# Transmembrane emp24 domain-containing protein 9 (TMED9), Bos taurus

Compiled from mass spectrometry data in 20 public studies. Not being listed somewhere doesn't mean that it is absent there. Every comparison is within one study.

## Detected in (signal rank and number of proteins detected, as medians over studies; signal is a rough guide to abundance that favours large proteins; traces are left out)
- cumulus cells [#160 of 2100 (1 study)]
- granulosa cells [#270 of 4100 (1 study)]
- soft palate epithelial cells (Bos taurus with Foot-and-mouth disease virus) [#290 of 2400 (1 study)]
- testis [#450 of 4400 (1 study)]
- milk somatic cells [#280 of 1500 (1 study)]
- myoblasts [#560 of 4800 (1 study)]
- corpus luteum [#510 of 1700 (1 study)]
- endometrial epithelial cells [#530 of 1700 (1 study)]
- oocytes [#330 of 560 (1 study)]
- blastocyst [#710 of 2300 (1 study)]
- liver [#490 of 720 (1 study)]
- kidney [#1300 of 5200 (1 study)]
- anterior pituitary [#1300 of 3800 (1 study)]
- rumen epithelium [#1200 of 3000 (1 study)]
- embryo [#900 of 1700 (1 study)]
- peripheral blood lymphocytes [#1000 of 1900 (1 study)]
- submandibular gland [#2100 of 3100 (1 study)]

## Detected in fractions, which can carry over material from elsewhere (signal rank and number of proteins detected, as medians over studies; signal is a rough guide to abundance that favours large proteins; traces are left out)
- liver, membranes [#200 of 1000 (1 study)]
- rod outer segments, membranes [#550 of 2900 (1 study)]

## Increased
- conventional differentiation medium vs undifferentiated myoblasts in myoblast medium, in primary bovine myoblast lines derived from skeletal muscle and expanded in culture: 1.5× (n=2)

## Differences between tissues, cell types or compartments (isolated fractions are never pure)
- outer cortex region 1 vs outer cortex region 2, in insoluble fraction of lens cortex fiber cells from bovine lenses: 2× higher (n=4)